Calm1 (Calmodulin-1) in Mus musculus

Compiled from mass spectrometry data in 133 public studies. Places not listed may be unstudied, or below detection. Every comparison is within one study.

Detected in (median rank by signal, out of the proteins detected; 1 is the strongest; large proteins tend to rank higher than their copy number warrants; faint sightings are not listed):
  ileum [#6 of 1600 (1 study)]
  motor cortex [#10 of 2100 (1 study)]
  corpus callosum [#15 of 4500 (1 study)]
  intestinal villus [#10 of 1000 (1 study)]
  peritoneal macrophages [#28 of 6800 (1 study)]
  splenic red pulp macrophages [#37 of 6400 (1 study)]
  cultured hippocampal neurons [#35 of 4400 (1 study)]
  intestinal crypt (Paneth cell-enriched) [#17 of 1000 (1 study)]
  intestinal smooth muscle [#20 of 960 (1 study)]
  glomeruli [#75 of 9700 (1 study)]
  granulosa cells [#45 of 3200 (1 study)]
  iKras PDAC cells [#61 of 5100 (1 study)]
  ovary [#80 of 7900 (1 study)]
  NCU10K cells [#61 of 3600 (1 study)]
  cerebellum [#48 of 2200 (4 studies, 24 to 160)]
  mixed forebrain culture [#60 of 3300 (1 study)]
  preosteoclasts [#96 of 5600 (1 study)]
  cortical cultures (Mus musculus with Human alphaherpesvirus 1) [#88 of 4100 (1 study)]
  hippocampal slice culture [#61 of 1800 (1 study)]
  cecum [#95 of 4200 (1 study)]
  glomerular endothelial cells [#110 of 4000 (1 study)]
  rectus femoris muscle [#87 of 2700 (1 study)]
  CD4+ T cells [#130 of 5600 (3 studies, 120 to 1500)]
  hematopoietic stem cells [#66 of 1400 (2 studies, 39 to 93)]
  cortical cultures [#120 of 4200 (1 study)]
  back skin [#110 of 3600 (1 study)]
  suprachiasmatic nucleus [#86 of 1500 (1 study)]
  AML cells [#180 of 5600 (1 study)]
  forepaw [#150 of 3500 (1 study)]
  nucleus accumbens [#150 of 3400 (2 studies, 26 to 270)]
  small mesenteric artery [#85 of 1100 (1 study)]
  Ba/F3 cells [#180 of 4900 (1 study)]
  fetal liver HSPCs [#170 of 3800 (1 study)]
  skin fibroblasts [#200 of 5400 (1 study)]
  aortic arch [#120 of 1900 (2 studies, 94 to 150)]
  podocytes [#210 of 5500 (2 studies, 140 to 270)]
  reprogrammed hepatocytes [#180 of 3800 (1 study)]
  muscle [#170 of 3500 (1 study)]
  spinal cord [#210 of 5300 (2 studies, 200 to 230)]
  myeloid-derived suppressor cells [#56 of 340 (1 study)]
  sperm [#200 of 4200 (1 study)]
  olfactory bulb [#190 of 3600 (1 study)]
  MIN6 cells [#170 of 3000 (1 study)]
  right atrium [#240 of 5500 (1 study)]
  brainstem [#190 of 3300 (1 study)]
  left atrium [#240 of 5500 (1 study)]
  mesangial cells [#250 of 3500 (1 study)]
  triceps brachii muscle [#210 of 2000 (1 study)]
  seminal vesicle [#110 of 560 (1 study)]
  MC3T3 cells [#100 of 480 (1 study)]
  GT1-7 cells [#350 of 4200 (1 study)]
  retina [#310 of 3000 (5 studies, 47 to 780)]
  right ventricle [#340 of 3600 (2 studies, 270 to 420)]
  dorsal root ganglion macrophages [#260 of 1900 (1 study)]
  lens fiber cells [#290 of 2300 (1 study)]
  LSK hematopoietic stem and progenitor cells [#240 of 1500 (1 study)]
  bone marrow myeloid cells [#110 of 300 (1 study)]
  left ventricle [#390 of 3500 (2 studies, 280 to 490)]
  pancreatic cancer organoids [#470 of 5100 (1 study)]
  bronchoalveolar lavage fluid [#300 of 1900 (2 studies, 130 to 460)]
  monocytic MDSCs [#300 of 1900 (1 study)]
  humerus [#110 of 240 (1 study)]
  middle cerebral artery [#230 of 1100 (1 study)]
  periodontal ligament [#170 of 500 (1 study)]
  neural progenitor cells [#300 of 1100 (1 study)]
  heart infarct border zone [#490 of 2900 (1 study)]
  kidney medullary cells [#600 of 4200 (1 study)]
  C2C12 cells [#800 of 7200 (1 study)]
  lineage-negative bone marrow cells [#640 of 4000 (1 study)]
  rod photoreceptors [#330 of 1100 (1 study)]
  urine [#260 of 640 (3 studies, 240 to 350)]
  hepatocellular carcinoma tumor [#400 of 1100 (1 study)]
  kidney (Mus musculus with Mouse kidney parvovirus) [#560 of 2100 (1 study)]
  alveolar type 2 cells [#780 of 3700 (1 study)]
  lung neutrophils [#830 of 4200 (1 study)]
  pulmonary artery smooth muscle cells [#630 of 2200 (1 study)]
  cortical GFP-negative cells [#880 of 3900 (2 studies, 160 to 1600)]
  cortical astrocytes [#1200 of 6500 (1 study)]
  N9 microglia [#1300 of 6300 (1 study)]
  feces (microbial community with Mus musculus) [#420 of 680 (1 study)]
  NSC-34 cells [#1300 of 6300 (1 study)]
  lacrimal gland [#720 of 1500 (1 study)]
  superior mesenteric artery [#1000 of 2400 (1 study)]
  Th2 cells [#1700 of 7100 (1 study)]
  naive CD4+ T cells [#850 of 1600 (1 study)]
  brown adipose tissue [#1200 of 2600 (3 studies, 480 to 3000)]
  MH22a cells [#2500 of 6300 (1 study)]
  heart left ventricle [#2200 of 5100 (1 study)]
  cortical thymic epithelial cells [#1900 of 2900 (1 study)]
  activated CD4+ T cells [#2900 of 4400 (1 study)]

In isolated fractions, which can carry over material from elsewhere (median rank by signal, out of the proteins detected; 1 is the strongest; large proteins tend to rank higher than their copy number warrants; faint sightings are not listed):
  hippocampus, soluble fraction [#11 of 1500 (1 study)]
  cerebellum, synaptic membranes [#20 of 3000 (1 study)]
  brain, membranes [#32 of 2300 (2 studies, 10 to 54)]
  C2C12 myotubes, culture medium [#25 of 1200 (1 study)]
  hippocampus, synaptic membranes [#51 of 2900 (1 study)]
  cortical cultures, culture medium (Mus musculus with Human alphaherpesvirus 1) [#58 of 2600 (1 study)]
  striatum, synaptosomes [#88 of 4300 (2 studies, 81 to 94)]
  cortical cultures, culture medium [#70 of 2500 (1 study)]
  prefrontal cortex, synaptic membranes [#85 of 3100 (1 study)]
  MIN6 cells, culture medium [#52 of 1100 (1 study)]
  iKras PDAC cells, OOPS organic phase [#83 of 2600 (1 study)]
  triceps brachii muscle, soluble fraction [#44 of 720 (1 study)]
  cultured cancer cell lines, extracellular vesicles [#70 of 1400 (1 study)]
  spinal cord, insoluble fraction [#140 of 3800 (1 study)]
  B16-F10 cells, extracellular vesicles [#110 of 1300 (1 study)]
  bone marrow c-Kit+ cells, culture medium [#110 of 1000 (1 study)]
  K7M2 cells, extracellular vesicles [#100 of 700 (1 study)]
  skeletal muscle, myofibrillar fraction [#140 of 1100 (1 study)]
  67NR cells, extracellular vesicles [#97 of 510 (1 study)]
  pancreas, soluble fraction [#280 of 4000 (1 study)]
  brain, ribosomes [#89 of 340 (1 study)]
  brain, extracellular vesicles [#310 of 3700 (1 study)]
  striatum, synaptic membranes [#290 of 3000 (1 study)]
  4T1 cells, microvesicles [#120 of 460 (1 study)]
  brown adipocytes, mitochondria [#330 of 3200 (1 study)]
  brain, myelin [#120 of 430 (1 study)]
  C2C12 cells, cytoplasm [#490 of 6900 (1 study)]
  tail tendon, soluble fraction [#320 of 2600 (1 study)]
  reprogrammed hepatocytes, culture medium [#260 of 1700 (1 study)]
  primary myoblasts, cytoplasm [#430 of 3800 (1 study)]
  striatum, synaptic mitochondria [#230 of 1000 (1 study)]
  testis, 80S ribosomes [#280 of 1400 (1 study)]
  C2C12 cells, nucleus [#570 of 5800 (1 study)]
  Melan-A cells, extracellular vesicles [#240 of 830 (1 study)]
  iKras PDAC cells, RNA-bound proteins (OOPS interface) [#430 of 2600 (1 study)]
  embryonic stem cells, nucleus [#740 of 5400 (2 studies, 390 to 1100)]
  lung, integral membranes [#550 of 2200 (1 study)]
  forebrain, integral membranes [#550 of 1900 (1 study)]
  liver, membranes [#760 of 3500 (1 study)]
  primary hepatocytes, insoluble fraction [#620 of 2200 (1 study)]
  GT1-7 cells, light organelle pellet [#860 of 3500 (1 study)]

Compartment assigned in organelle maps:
  plasma membrane (UniProt gives cytoplasm and cytoskeleton) [liver]

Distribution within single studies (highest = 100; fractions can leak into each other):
  right atrium 100, left atrium 99, right ventricle 58, left ventricle 46
  brain 100, kidney 27, liver 21
  intestinal villus 100, intestinal smooth muscle 63, intestinal crypt (Paneth cell-enriched) 50
  brain 100, kidney 27, liver 25
  fractions of 4T1 cells: motile vesicles 100, 2800 g pellet 66, blebbisomes 42, large extracellular vesicles 41, down to small extracellular vesicles 24

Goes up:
  A30P alpha-synuclein transgenic vs wild type, at 18 months of age — cerebrospinal fluid of mice — 1.9x (n=6)
  18 months vs 3 months of age, A30P transgenic — cerebrospinal fluid of mice — 5.1x (n=6)
  cycloheximide (12 h) vs untreated (12 h) — cultured early preimplantation embryos of mice — 1.7x (n=2)
  RDEB vs wild type, 3-4 weeks old — forepaws of mice — 2.3x (n=3)
  ethanol vs untreated, in wild-type cells — mouse kidney medullary (KM) cells — 2.8x (n=3)
  ethanol vs untreated, in Bbs4 knockout cells — mouse kidney medullary (KM) cells — 2.7x (n=3)
  day 21 vs day 7 of osteogenic differentiation — matrix vesicles isolated from extracellular matrix of MC3T3-E1 mouse osteoblast cultures — 2x (n=3)
  tirapazamine-resistant subline (kept in 5 µM tirapazamine) vs parental line — mouse MH22a hepatoma cells — 1.3x (n=3)
  monocytic MDSC vs TAM — purified monocytic myeloid-derived suppressor cells differentiated ex vivo from bone marrow of C57BL/6 mice vs ex vivo differentiated bone marrow-derived myeloid cells of C57BL/6 mice cultured in B16F0-MCSF conditioned medium — 2.9x (n=3)
  DMXAA (4 h) vs DMSO — serum-free conditioned medium of mouse RAW264.7 macrophage cells — 6x (n=3)
  smooth muscle-specific LRP1 knockout vs wild type — superior mesenteric artery of 14-week-old mice — 9.7x (n=4)

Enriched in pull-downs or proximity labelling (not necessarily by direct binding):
  anti-RBM5 rabbit antibody pull-down vs no-antibody control, wild type — brain tissue of wild-type and R6/2 Huntington's disease model mice, co-immunoprecipitation — 2.1x (n=4)
  HDAC6 pull-down in wild-type vs HDAC6 knockout cells, both infected with influenza A virus — anti-HDAC6 pull-downs from mouse fibroblast cells — 20x (n=3)
  poly(A:U) vs poly(U) — nucleic acid affinity pull-downs from lysates of mouse RAW 264.7 macrophages — 5.1x (n=4)

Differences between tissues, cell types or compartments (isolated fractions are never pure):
  MoVes vs small EVs — extracellular vesicles from mouse 4T1 breast cancer cells — 4.6x higher (n=3)
  MoVes vs large EVs — extracellular vesicles from mouse 4T1 breast cancer cells — 2.1x higher (n=3)
  crypt region (Paneth cell-enriched) vs villi — laser-capture microdissected regions of mouse small intestine — 2x lower (n=3)
  kidney vs brain — Mus musculus — 3.7x lower (n=2)
  kidney vs brain — Mus musculus — 3.8x lower (n=2)
  left atrium vs left ventricle — heart tissue of mice — 2x higher (n=3)
  Lgr5-high cells vs Lgr5-low cells — Mus musculus — 1.5x higher (n=12)
  liver vs brain — Mus musculus — 4.7x lower (n=2)
  liver vs brain — Mus musculus — 4x lower (n=2)
  right atrium vs right ventricle — heart tissue of mice — 1.7x higher (n=3)

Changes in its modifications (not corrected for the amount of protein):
  S82 phosphorylation (P62204): JAK2 V617F vs wild-type JAK2, both untreated — mouse Ba/F3 pro-B cells expressing JAK2 — quantified only in WT untreated (n=4)
  S82 phosphorylation (P62204): EPO vs untreated, wild-type JAK2 — mouse Ba/F3 pro-B cells expressing JAK2 — quantified only in WT untreated (n=4)